**Staphylococcus aureus Alpha-amylase (malA) [A0A0H3K8Q6]**

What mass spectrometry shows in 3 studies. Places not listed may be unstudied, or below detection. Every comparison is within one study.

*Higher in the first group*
pooled human serum (2 h) vs RPMI 1640 medium (2 h) — Staphylococcus aureus strain BPH2819 cultured cells — 1.7x (n=6)
crizotinib (0.5x MIC, 2 h) vs untreated — S. aureus Newman cultured in TSB — 1.7x (n=3)

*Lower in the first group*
nanopillar surface NW-850-5 vs smooth titanium control surface — Staphylococcus aureus Newman cells recovered from titanium discs after 24 h — 1.5x (n=3)